# Mus musculus Upstream stimulatory factor 2 (Usf2)

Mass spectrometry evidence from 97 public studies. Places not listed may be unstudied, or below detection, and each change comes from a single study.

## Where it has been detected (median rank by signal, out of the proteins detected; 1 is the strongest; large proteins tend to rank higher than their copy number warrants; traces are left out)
induced regulatory T cells: #1200 of 3800 (1 study)
forebrain excitatory neurons: #1900 of 4700 (1 study)
naive CD4+ T cells: #1900 of 4200 (2 studies, 1400 to 2400)
Th17 cells: #2400 of 6000 (1 study)
MutuDC cells: #2700 of 6400 (1 study)
retina: #2700 of 6100 (3 studies, 1800 to 2700)
neural progenitor cells: #2800 of 6300 (1 study)
activated CD4+ T cells: #2400 of 4400 (1 study)
hematopoietic progenitor cells: #3100 of 6600 (1 study)
B cells: #3000 of 6000 (1 study)
immortalized bone marrow-derived macrophages: #3000 of 6300 (1 study)
Th2 cells: #3300 of 7200 (1 study)
CD4+ T cells: #3200 of 6600 (6 studies, 2600 to 4400)
mast cells: #3200 of 6600 (1 study)
J774A.1 cells: #3100 of 5900 (1 study)
microglia: #3400 of 7000 (5 studies, 1700 to 4300)
T cells: #3100 of 5700 (2 studies, 2300 to 3900)
pancreatic cancer cells: #3400 of 7100 (1 study)
BMA3.1A7 cells: #3100 of 5500 (1 study)
primary neurons: #4000 of 9200 (1 study)
lung tumor: #2900 of 4400 (1 study)
RAW264.7 cells: #3100 of 5300 (3 studies, 2400 to 3600)
spinal cord macrophages: #3900 of 8400 (1 study)
hepatoma cells: #4000 of 8600 (1 study)
cultured microglia: #3600 of 7000 (1 study)
glomerulus: #3700 of 7400 (2 studies, 3600 to 3900)
spleen: #4000 of 8200 (6 studies, 2300 to 5500)
bone marrow-derived macrophages: #3500 of 6100 (3 studies, 3000 to 3700)
neural retina: #3600 of 6200 (2 studies)
cerebellum: #3400 of 5500 (1 study)
hepatocytes: #3400 of 5300 (2 studies, 2300 to 4400)
blood myeloid cells: #3600 of 6000 (1 study)
heart: #3300 of 4900 (2 studies, 3200 to 3400)
CD8+ T cells: #3900 of 6800 (6 studies, 2000 to 5200)
ovary: #4300 of 7900 (1 study)
BV-2 cells: #4100 of 7100 (2 studies, 3700 to 4500)
kidney glomerulus: #4500 of 8800 (1 study)
cerebral cortex: #3900 of 6300 (1 study)
activated B cells: #4400 of 7800 (2 studies, 4100 to 4700)
lung adenocarcinoma cells: #3700 of 5500 (1 study)
embryonic stem cells: #4200 of 7000 (4 studies, 3100 to 4800)
spleen B cells: #3700 of 5300 (1 study)
brain: #4900 of 9400 (3 studies, 2900 to 6700)
peritoneal macrophages: #4200 of 6800 (1 study)
IMG microglial cells: #4500 of 7700 (2 studies, 4000 to 5000)
posterior presomitic mesoderm: #4400 of 7400 (1 study)
anterior presomitic mesoderm: #4500 of 7500 (1 study)
cytotoxic T cells: #4000 of 6000 (1 study)
somites: #4500 of 7500 (1 study)
astrocytes: #4300 of 6100 (1 study)
embryonic fibroblasts: #5000 of 8200 (5 studies, 4300 to 5300)
NIH-3T3 cells: #4600 of 6800 (1 study)
intestine: #5000 of 7800 (2 studies, 4300 to 5600)
thymus: #5000 of 7900 (2 studies, 4800 to 5200)
cortical neurons: #5000 of 7700 (2 studies, 4600 to 5400)
lung: #5300 of 8400 (3 studies, 4200 to 6600)
liver: #5200 of 7900 (7 studies, 2800 to 6700)
blood progenitor cells: #5400 of 8300 (1 study)
spinal cord stem cell cultures: #5300 of 7700 (1 study)
glomeruli: #6000 of 9700 (1 study)
kidney: #6800 of 11000 (1 study)

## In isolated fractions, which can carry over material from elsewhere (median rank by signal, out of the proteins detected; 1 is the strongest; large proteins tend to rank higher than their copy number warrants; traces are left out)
bone marrow, cytoplasm: #1700 of 7300 (1 study)

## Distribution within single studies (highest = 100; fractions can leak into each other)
microglia 100, cultured microglia 21, BV-2 cells 11
brain 100, stomach 5, lung 5, large intestine 5, down to kidney 3
fractions of neural stem cells: nucleus 100, whole 32, cytosol 32

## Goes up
Ant2 knockout vs wild type [CD8 T cells from spleen of mice]: quantified only in Ant2 knockout (n=5)
CYLD-deficient vs wild-type, day 4 of reprogramming [mouse embryonic fibroblasts and early iPSC colonies during reprogramming with Yamanaka factors]: 1.9× (n=3)

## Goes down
LPS + IL-4 stimulation vs naive [primary B cells from mouse lymph nodes, activated in culture]: 2.3× (n=3)
LPS and IL-4 (24 h) vs naive [CD19+ B cells sorted from lymph nodes of adult C57BL/6 mice]: 1.5× (n=3)
anti-CD40 (40 h) vs naive [B cells purified from lymph nodes of adult C57BL/6 mice]: 1.5× (n=3)
anti-IgM + anti-CD40 (40 h) vs naive [B cells purified from lymph nodes of adult C57BL/6 mice]: 1.6× (n=3)
CD3/CD28 stimulation for 48 h vs not stimulated, Foxk1 knockout [CD8+ T cells from wild-type mice]: 1.8× (n=4)
day 3 vs day 1 after plating, wild-type Erk1 [NIH3T3 mouse fibroblast stable clones expressing human Erk1]: 3.4× (n=3)
24 h 2D culture of primary hepatocytes vs whole liver [primary hepatocytes isolated from liver of adult male C57BL/6NTac mice and 2D-cultured vs liver of adult male C57BL/6NTac mice]: quantified only in Liver (n=8)

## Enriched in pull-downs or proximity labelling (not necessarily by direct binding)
wild-type Emu enhancer bait vs Emu enhancer with reversed CORE sequence bait [DNA pull-downs from nuclear extracts of mouse 38B9 pre-B lymphoma cells]: 6.7× (n=6)

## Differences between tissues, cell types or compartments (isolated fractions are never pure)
nucleus vs whole cell input [mouse neural stem cells]: 2.9× higher (n=4)
nucleus vs cytosol [mouse neural stem cells]: 2.3× higher (n=4)

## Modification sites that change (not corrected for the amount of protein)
S222 phosphorylation (Q64705): chronic insulin vs untreated, both insulin-stimulated [mouse 3T3-L1 adipocytes differentiated in culture]: 1.6× higher (n=4)